## etfA1, Alpha-subunit of electron transfer flavoprotein in Clostridioides difficile

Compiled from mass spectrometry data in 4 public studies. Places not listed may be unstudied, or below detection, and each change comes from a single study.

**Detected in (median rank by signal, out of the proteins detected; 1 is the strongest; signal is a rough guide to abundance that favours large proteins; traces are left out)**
• cultured cells (Clostridioides difficile with Agathobacter rectalis): rank 2 of 1700 (1 study)
• cultured cells: rank 13 of 1600 (3 studies, 4 to 22)

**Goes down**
• spores of Clostridioides difficile 630 vs vegetative cells of Clostridioides difficile 630 grown in culture | spores vs vegetative cells | 20x (n=3)